# Mus musculus Bcl-2-related protein A1 (Bcl2a1)

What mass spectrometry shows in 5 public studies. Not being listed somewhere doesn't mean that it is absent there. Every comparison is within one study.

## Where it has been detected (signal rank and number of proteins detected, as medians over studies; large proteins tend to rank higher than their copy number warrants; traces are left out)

  lung neutrophils — #2400 of 4200 (1 study)
  spinal cord macrophages — #3900 of 8400 (1 study)

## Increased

  primary B cells from mouse lymph nodes | activated vs naive | quantified only in Activated control (n=3)
  B cells purified from lymph nodes of adult C57BL/6 mice | anti-IgM (40 h) vs naive | quantified only in IgM (n=3)
  B cells purified from lymph nodes of adult C57BL/6 mice | anti-IgM + anti-CD40 (40 h) vs naive | quantified only in IgM + CD40 (n=3)
  B cells purified from lymph nodes of adult C57BL/6 mice | anti-IgM + anti-CD40 + IL-4 (40 h) vs naive | quantified only in IgM + CD40 + IL-4 (n=3)
  mouse cytotoxic T lymphocytes (CD8+ effector T cells) expanded in culture | anti-CD3 restimulation (4.5 h) vs IL-2 maintained unstimulated, both untreated | 3.4× (n=4)
  immortalized adult-derived mouse microglial (IMG) cells | LPS (24 h) vs untreated, in Kdm5b knockout cells | 3.3× (n=3)

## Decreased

  in vitro activated cytotoxic T lymphocytes from mouse, maintained in IL-2 | cycloheximide vs none, during 4.5 h anti-CD3 restimulation, wild type | quantified only in WT TCR 4.5 h (n=4)
  in vitro activated cytotoxic T lymphocytes from mouse, maintained in IL-2 | cycloheximide vs none, during 4.5 h anti-CD3 restimulation, Usp30 knockout | quantified only in KO TCR 4.5 h (n=4)
  mouse cytotoxic T lymphocytes (CD8+ effector T cells) expanded in culture | doxycycline (4.5 h) vs untreated, both restimulated with anti-CD3 | 4.2× (n=4)
  splenic B cells from adult C57BL/6J mice | fluvastatin pre-treatment vs none, both LPS + IL-4 in normal medium | 1.8× (n=4)